## Snx19 (Sorting nexin-19) in Mus musculus

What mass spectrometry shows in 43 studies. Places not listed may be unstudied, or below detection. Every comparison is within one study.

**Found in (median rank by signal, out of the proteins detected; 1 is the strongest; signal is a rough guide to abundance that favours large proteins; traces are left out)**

cortex | rank 2500 of 6700 (1 study)
small intestine | rank 2700 of 6900 (1 study)
cytotoxic T cells | rank 2900 of 6600 (1 study)
round spermatids | rank 3100 of 7000 (1 study)
cortical neurons | rank 3600 of 8600 (1 study)
retina | rank 3400 of 7300 (1 study)
striatum | rank 3800 of 7700 (2 studies, 3700 to 3900)
lung | rank 4200 of 9400 (2 studies, 2700 to 5800)
kidney | rank 4200 of 8600 (2 studies, 2700 to 5600)
B16-F10 cells | rank 3900 of 7400 (1 study)
cerebral cortex | rank 4100 of 7200 (3 studies, 1200 to 4200)
thalamus | rank 4700 of 8800 (1 study)
brain | rank 4500 of 7600 (7 studies, 3300 to 5800)
hypothalamus | rank 4200 of 6800 (2 studies, 3700 to 4800)
hippocampal neurons | rank 4600 of 8000 (1 study)
hippocampus | rank 4300 of 6800 (7 studies, 1200 to 4600)
primary neurons | rank 5000 of 9200 (1 study)
Th2 cells | rank 4400 of 7200 (1 study)
hepatoma cells | rank 4800 of 8600 (1 study)
MH22a cells | rank 4300 of 6300 (1 study)
liver | rank 5600 of 11000 (1 study)
splenic red pulp macrophages | rank 4400 of 6400 (1 study)
B cells | rank 4800 of 7500 (1 study)
MIN6 cells | rank 5100 of 8300 (1 study)
colon epithelial cells | rank 5200 of 7700 (1 study)

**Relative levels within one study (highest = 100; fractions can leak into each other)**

brain 100, liver 41, kidney 40

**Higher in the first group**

zygotene vs leptotene spermatocytes — sorted male germ cells from mouse testis — 2.6x (n=3)
early pachytene vs zygotene spermatocytes — sorted male germ cells from mouse testis — 1.6x (n=3)

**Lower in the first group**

activated vs naive — primary B cells from mouse lymph nodes — 6x (n=3)
anti-CD40 (40 h) vs naive — B cells purified from lymph nodes of adult C57BL/6 mice — 2.8x (n=3)
DSS colitis day 80 vs healthy — decellularized extracellular matrix of colon from mice — 1.8x (n=5)
round spermatids vs late diplotene spermatocytes — sorted male germ cells from mouse testis — 1.7x (n=3)

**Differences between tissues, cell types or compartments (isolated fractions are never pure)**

kidney vs brain — Mus musculus — 2.6x lower (n=2)
liver vs brain — Mus musculus — 2.5x lower (n=2)

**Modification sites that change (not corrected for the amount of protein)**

S412 phosphorylation (Q6P4T1): human ULK1 re-expression vs vector control, both starved in HBSS — ULK1/ULK2 double knockout mouse embryonic fibroblasts — 2.3x higher (n=5)
S710 phosphorylation (Q6P4T1): LY2090314 (100 nM, 20 min) vs DMSO — mouse 3T3-L1 adipocytes differentiated in culture — 1.6x higher (n=4)
S710 phosphorylation (Q6P4T1): JAK2 V617F vs wild-type JAK2, both untreated — mouse Ba/F3 pro-B cells expressing JAK2 — 1.7x higher (n=4)